## Lectin, mannose binding 2 (LMAN2) in Equus caballus

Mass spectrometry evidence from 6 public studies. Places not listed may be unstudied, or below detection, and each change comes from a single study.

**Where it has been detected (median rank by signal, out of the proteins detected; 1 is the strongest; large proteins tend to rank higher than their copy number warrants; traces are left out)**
endometrium	rank 120 of 2000 (1 study)
superficial digital flexor tendon	rank 1200 of 4600 (1 study)
common digital extensor tendon	rank 1200 of 3800 (1 study)
articular cartilage	rank 1100 of 3000 (1 study)
left ventricle	rank 1400 of 4500 (1 study)
myofibroblasts	rank 1300 of 3200 (1 study)
right ventricle	rank 1600 of 4600 (1 study)
deep digital flexor tendon	rank 1500 of 3900 (1 study)
right atrium	rank 1700 of 3900 (2 studies, 1500 to 2000)
left atrium	rank 1800 of 3800 (2 studies, 1700 to 2000)